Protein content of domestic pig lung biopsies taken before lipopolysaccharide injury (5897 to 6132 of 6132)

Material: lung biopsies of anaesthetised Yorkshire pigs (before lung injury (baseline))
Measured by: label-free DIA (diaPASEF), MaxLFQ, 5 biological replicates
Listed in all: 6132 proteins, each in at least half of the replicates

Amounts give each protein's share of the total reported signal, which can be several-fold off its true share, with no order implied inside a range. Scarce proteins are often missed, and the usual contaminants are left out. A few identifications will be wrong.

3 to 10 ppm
Gene name	Accession	Name
A0A286ZRZ6	A0A286ZRZ6	F-box domain-containing protein
A0A287AG77	A0A287AG77	Uncharacterized protein
A0A287AIC7	A0A287AIC7	UPAR/Ly6 domain-containing protein
AAR2	A0A5G2QIC2	Protein AAR2 homolog
ACOT6	A0A5G2QKD6	Acyl-CoA thioesterase 6
ACTR6	F1SQT9	Actin related protein 6
AFTPH	I3LNU3	Aftiphilin
AJUBA	I3L8V8	Ajuba LIM protein
ANAPC5	F1RNP8	Anaphase-promoting complex subunit 5
ANAPC7	I3L7Q8	Anaphase promoting complex subunit 7
ARHGAP23	A0A287A5N4	Rho GTPase activating protein 23
ATP9B	F1SNN7	Phospholipid-transporting ATPase
BAIAP2L1	F1RFK7	BAR/IMD domain containing adaptor protein 2 like 1
BCL2L2	A0A287AW74	BCL2 like 2
BRAP	A0A5G2QSB9	BRCA1 associated protein
BRAT1	F1RI80	BRCA1 associated ATM activator 1
C3H2orf49	A0A481CEB5	Ashwin
CAMLG	A0A287AAY2	Guided entry of tail-anchored proteins factor
CCDC8	A0A287BR87	Coiled-coil domain containing 8
CCDC91	A0A5G2QGH7	Coiled-coil domain containing 91
CDC123	F1RUP8	Cell division cycle protein 123 homolog
CEACAM1	I3L9E5	Ig-like domain-containing protein
CEP170B	F1S971	Centrosomal protein 170B
CFAP410	A0A481C5X7	Cilia and flagella associated protein 410
CHRDL1	K7GRE3	Chordin like 1
CIB1	F1SJX5	Calcium and integrin binding 1
CMTM6	A0A287AG50	CKLF like MARVEL transmembrane domain containing 6
CORO2A	A0A287BHI9	Coronin
COX15	F1S8W1	Cytochrome c oxidase assembly homolog COX15
CROT	A0A287B7Y5	Carnitine O-octanoyltransferase
CRTC3	A0A286ZST9	CREB regulated transcription coactivator 3
CYB561D2	F1SJ21	ascorbate ferrireductase (transmembrane)
DAPK2	A0A286ZQY3	Death associated protein kinase 2
DDX20	F1SBP3	RNA helicase
DDX49	F1S7D9	RNA helicase
DENND1A	A0A287AVA3	DENN domain containing 1A
DENND2A	F1SRP8	DENN domain containing 2A
DGKH	A0A287A664	Diacylglycerol kinase
DHCR7	I3LKI5	7-dehydrocholesterol reductase
DHPS	F1SEX8	Deoxyhypusine synthase
DHX34	A0A287A082	DExH-box helicase 34
DLC1	F1SEU3	DLC1 Rho GTPase activating protein
DMXL2	F1RYN5	Dmx like 2
DPH6	A0A286ZL59	Diphthine--ammonia ligase
DUSP12	A0A5G2QB37	protein-tyrosine-phosphatase
EHMT2	F1RQW9	Euchromatic histone lysine methyltransferase 2
ELF2	F1RRC8	E74 like ETS transcription factor 2
EMB	A0A5G2QVG4	Embigin
EPC1	F1RWC4	Enhancer of polycomb homolog
FADS1	A0A8X9AEJ5	Fatty acid desaturase 1
FADS2	F1RKS7	Fatty acid desaturase 2
FARP2	A0A287BRV9	FERM, ARH/RhoGEF and pleckstrin domain protein 2
FBXL15	A0A286ZUQ7	F-box and leucine rich repeat protein 15
GJA5	F1SDC3	Gap junction protein
GTF2E2	F1RX65	Transcription initiation factor IIE subunit beta
HDDC2	F1S2V3	5'-deoxynucleotidase HDDC2
HELB	A0A287AAH7	DNA helicase B
HEXIM1	A0A5G2RFM4	HEXIM P-TEFb complex subunit 1
HYKK	F1RKU6	Hydroxylysine kinase
IFNGR1	F1S692	Interferon gamma receptor 1
IFT122	F1SPK3	Intraflagellar transport 122
IFT22	A0A5G2Q7N8	Intraflagellar transport 22
IGFBP2	P24853	Insulin-like growth factor-binding protein 2
IMP4	F1RXX3	IMP U3 small nucleolar ribonucleoprotein 4
IMPACT	A0A5G2QV28	Protein IMPACT
IRAG1	I3LHQ8	Inositol 1,4,5-triphosphate receptor associated 1
IRF6	E9LK28	Interferon regulatory factor 6
ISCA1	F1S4I3	FeS cluster biogenesis domain-containing protein
ITFG2	F1SK87	Integrin alpha FG-GAP repeat containing 2
ITM2C	Q06AV4	Integral membrane protein 2C
JAK2	O19064	Tyrosine-protein kinase JAK2
KANSL1	F1RRS9	KAT8 regulatory NSL complex subunit 1
KANSL3	A0A287ARH1	KAT8 regulatory NSL complex subunit 3
KIAA0513	A0A287A0F9	KIAA0513
LDAH	I3L9Q4	Lipid droplet-associated hydrolase
LDB1	F2Z5G6	LIM domain binding 1
LIMK2	A0A287B8P5	LIM domain kinase 2
LMBR1L	A0A286ZW66	Limb development membrane protein 1 like
LPIN3	A0A8W4FFJ2	phosphatidate phosphatase
LPL	P49923	Lipoprotein lipase
LYRM7	A0A287ADQ4	Complex III assembly factor LYRM7
MAK16	A0A287AVJ1	Protein MAK16 homolog
MAP3K7	B0LXP5	Mitogen-activated protein kinase kinase kinase 7
MAPK8IP3	A0A480T797	C-Jun-amino-terminal kinase-interacting protein 3 isoform X9
MCUR1	F1RV76	Mitochondrial calcium uniporter regulator 1
MFN1	M3VH65	Mitochondrial mitofusin 1
MICALL1	A0A287A7W9	MICAL like 1
MINDY2	I3LA32	Ubiquitin carboxyl-terminal hydrolase
MIPEP	A0A5G2RCT6	Mitochondrial intermediate peptidase
MKI67	I3LF70	Marker of proliferation Ki-67
MPP1	K7GL28	MAGUK p55 scaffold protein 1
MRPL13	K7GP19	39S ribosomal protein L13, mitochondrial
MRPL24	F1RHJ1	39S ribosomal protein L24, mitochondrial isoform X1
MTA3	I3LTS3	Metastasis associated 1 family member 3
MZT1	A0A287AS02	Mitotic spindle organizing protein 1
NAB2	I6L5G0	NGFI-A binding protein 2
NANP	A0A8W4FH71	N-acetylneuraminic acid phosphatase
NPRL3	F1RGW2	GATOR complex protein NPRL3
NSA2	A0A5G2QRK0	Ribosome biogenesis protein NSA2 homolog
NUP42	A0A481B791	Nucleoporin 42
OGFOD1	A0A480KCY2	Prolyl 3-hydroxylase OGFOD1
OGFOD2	F1RFJ5	2-oxoglutarate and iron dependent oxygenase domain containing 2
OSTM1	F1RT27	Osteoclastosis associated transmembrane protein 1
PAN2	A0A287AC03	PAN2-PAN3 deadenylation complex catalytic subunit PAN2
PAXIP1	A0A286ZXL7	PAX interacting protein 1
PCM1	A0A287BBG5	Pericentriolar material 1
PEAR1	F1RHK7	Platelet endothelial aggregation receptor 1
PFDN4	A5GHK3	Prefoldin subunit 4
PIK3CG	O02697	Phosphatidylinositol 4,5-bisphosphate 3-kinase catalytic subunit gamma isoform
PITPNC1	A0A5G2RIZ1	Phosphatidylinositol transfer protein cytoplasmic 1
PLA1A	A0A287BC40	Phospholipase A1 member A
PLA2R1	K7GSJ0	Phospholipase A2 receptor 1
PLEKHA7	A0A287BH77	Pleckstrin homology domain containing A7
PNPLA8	F1SAE7	Calcium-independent phospholipase A2-gamma isoform 1
POLE3	A0A287BQV3	DNA polymerase epsilon 3, accessory subunit
POLR1F	F1SC14	DNA-directed RNA polymerase subunit
POLR3E	A0A480YTU7	DNA-directed RNA polymerase III subunit RPC5 isoform X1
POLR3F	F1SBH4	DNA-directed RNA polymerase III subunit RPC6
POM121C	A0A287ACY9	Nuclear envelope pore membrane protein POM 121C
PROM1	F1S5C8	Prominin 1
PRXL2B	A9CQL8	Prostamide/prostaglandin F synthase
PTRH1	F1RS13	Peptidyl-tRNA hydrolase 1 homolog
RAD54L2	A0A5K1V523	RAD54 like 2
RGS19	A0A287B1Z2	Regulator of G protein signaling 19
RNASEH2C	F1RRK5	Ribonuclease H2 subunit C
RNGTT	A0A287AJ32	mRNA-capping enzyme
RNLS	I3LJW5	Renalase isoform 1
RPP38	I3LCJ7	Ribonuclease P/MRP subunit p38
RRP1B	I3L5I1	Ribosomal RNA processing 1B
RRP8	A0A5G2QY96	Ribosomal RNA-processing protein 8
SASH1	A0A286ZVI6	SAM and SH3 domain containing 1
SFRP1	K7GNP5	Secreted frizzled-related protein 1
SFT2D3	F1RQI9	Vesicle transport protein
SLAIN2	A0A5G2QXA0	SLAIN motif family member 2
SLC25A35	I3LRN4	Solute carrier family 25 member 35
SLC30A5	A0A287AM10	Zinc transporter
SLC31A1	Q8WNR0	High affinity copper uptake protein 1
SMURF2	A0A287ATZ7	E3 ubiquitin-protein ligase
SPG11	I3LFC3	SPG11 vesicle trafficking associated, spatacsin
SSH2	A0A8W4FIU0	protein-serine/threonine phosphatase
STAU2	A0A287A6A7	Double-stranded RNA-binding protein Staufen homolog 2
STK16	A0A287A437	Serine/threonine kinase 16
STX17	A0A481CAI8	Syntaxin 17
SULT2B1	I3LRP8	Sulfotransferase
SZRD1	A0A5G2R5K0	SUZ RNA-binding domain-containing
TAF9	A0A287AFL9	TATA-box binding protein associated factor 9
TBC1D7	A0A287A809	TBC1 domain family member 7
TDRD3	A0A480PRD9	Tudor domain-containing protein 3
TERF1	A0A287ALL2	Telomeric repeat-binding factor
TGS1	I3LL53	Trimethylguanosine synthase
THAP12	A0A287BH35	THAP domain containing 12
THOC7	A0A287BD32	THO complex subunit 7
TIMM13	A0A8W4FNS1	Mitochondrial import inner membrane translocase subunit
TJAP1	F1RRJ1	Tight junction associated protein 1
TMEM177	F1RXW5	Transmembrane protein 177
TNIK	A0A287BA39	TRAF2 and NCK interacting kinase
TP53I3	F1SDJ3	Tumor protein p53 inducible protein 3
TPST1	A0A287BRQ2	Protein-tyrosine sulfotransferase
TRAF3IP3	A0A287A6X1	TRAF3 interacting protein 3
TRIM32	F1SMI2	Tripartite motif containing 32
TTI2	I3LRN2	TELO2 interacting protein 2
UBE2F	I3L574	UBC core domain-containing protein
UBE2J2	A0A5G2QDR3	Ubiquitin-conjugating enzyme E2 J2
UCK1	F1S0W2	Uridine-cytidine kinase
UGGT2	A0A5G2QEQ4	UDP-glucose glycoprotein glucosyltransferase 2
USP16	A0A286ZPB7	Ubiquitin carboxyl-terminal hydrolase 16
USP3	A0A5G2RGN7	Ubiquitin carboxyl-terminal hydrolase 3
UTP11	F1SV29	U3 small nucleolar RNA-associated protein 11
UTP14A	F1RTH6	U3 small nucleolar RNA-associated protein 14 homolog A
UTP6	A0A287ADC2	UTP6 small subunit processome component
VPS13D	F1RF72	Vacuolar protein sorting 13 homolog D
VPS37A	A0A480VRF7	VPS37A subunit of ESCRT-I
YIF1B	A0A8W4F7S2	Protein YIF1
ZBTB2	F1S7W1	Histone-lysine N-methyltransferase NSD2 isoform X1
ZFYVE26	A0A5G2QM52	Zinc finger FYVE domain-containing protein 26
ZNF24	I3LAF2	Zinc finger protein 24
ZNF592	A0A286ZSV1	Zinc finger protein 592
ZNRF2	A0A287B011	Zinc and ring finger 2
ZSWIM8	F1SU41	Zinc finger SWIM-type containing 8

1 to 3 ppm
Gene	Protein id	Name
A0A287BLV0	A0A287BLV0	
ABHD4	A0A287B2G3	Abhydrolase domain containing 4, N-acyl phospholipase B
ADGRG1	A0A286ZU80	Adhesion G-protein coupled receptor G1
ANKRD54	F1SKL6	Ankyrin repeat domain 54
ANOS1	K7GS84	Anosmin 1
ARFGEF3	A0A287BAG5	ARFGEF family member 3
ATAT1	Q767K7	Alpha-tubulin N-acetyltransferase 1
ATP6V1G3	A0A287BRQ6	V-type proton ATPase subunit G
C5H12orf57	A0A287A018	Protein C10
CABLES1	F1SBB7	Cdk5 and Abl enzyme substrate 1
CAMKK1	F1RGR1	Calcium/calmodulin dependent protein kinase kinase 1
CCDC134	A0A287A6Q1	Coiled-coil domain containing 134
CHD1	A0A5K1VUK9	DNA helicase
CLDN11	C3VMK7	Claudin
DOCK5	F1RJU3	Dedicator of cytokinesis 5
ERO1B	F1RGY8	Endoplasmic reticulum oxidoreductase 1 beta
FXYD6	A0A5G2QQF7	FXYD domain-containing ion transport regulator
GSTCD	F1S119	Glutathione S-transferase C-terminal domain-containing protein
HIRA	F1RK64	Protein HIRA
IRGQ	A0A287BJ85	Immunity related GTPase Q
ITGB1BP1	A0A286ZTB8	Integrin beta-1-binding protein 1
KEAP1	Q684M4	Kelch-like ECH-associated protein 1
LTBP3	F1RRJ9	Latent transforming growth factor beta binding protein 3
MGRN1	A0A287B3H7	E3 ubiquitin-protein ligase
MLPH	A0A286ZJY4	Melanophilin
MTR	F1RHM1	Methionine synthase
NCAPH	F1SU46	Condensin complex subunit 2
NHSL3	A0A5G2QAG4	NHS like 3
NMNAT1	F1RIG0	Nicotinamide-nucleotide adenylyltransferase
NOC3L	B8Y7D3	Nucleolar complex protein 3 homolog
NOP53	A0A8W4FHG1	Ribosome biogenesis protein NOP53
PCGF2	A0A287A7A5	Polycomb group RING finger protein 2 isoform X1
PHRF1	I3LU11	PHD and ring finger domains 1
PIGO	F1SIH4	GPI ethanolamine phosphate transferase 3
PLEKHM2	F1SUU1	Pleckstrin homology and RUN domain containing M2
POP4	A0A480XEX1	Ribonuclease P protein subunit p29
PTPRD	A0A5G2R128	protein-tyrosine-phosphatase
RASSF4	A0A287B2V8	Ras association domain family member 4
RGS3	F1SN86	Regulator of G protein signaling 3
RNF115	A0A287B0T0	E3 ubiquitin-protein ligase RNF115
RNF149	F1STG1	Ring finger protein 149
ROBO2	A0A481C5J5	Roundabout guidance receptor 2
RUNX1	F8SIP5	Runt-related transcription factor
SCAF1	A0A287A268	SR-related CTD associated factor 1
SCARF2	F1RK83	Scavenger receptor class F member 2
SEMA4A	A0A287AME3	Semaphorin 4A
SLC25A32	A0A5G2QL72	Solute carrier family 25 member 32
SLC2A13	F1SHN8	Solute carrier family 2 member 13
SMTNL2	A0A5G2R298	Smoothelin like 2
SNX16	A0A287AXG4	Sorting nexin 16
SPATS2	A0A5G2R8I7	Spermatogenesis associated serine rich 2
TCF25	A0A5G2RCD6	Transcription factor 25
TM7SF3	F1SG79	Transmembrane 7 superfamily member 3
TMPPE	A0A287ATG0	Transmembrane protein with metallophosphoesterase domain
VPS72	A0A287B4J5	Vacuolar protein sorting-associated protein 72 homolog
ZNHIT2	F1RQU8	Zinc finger HIT-type containing 2
ZNHIT6	F1SEX2	Zinc finger HIT-type containing 6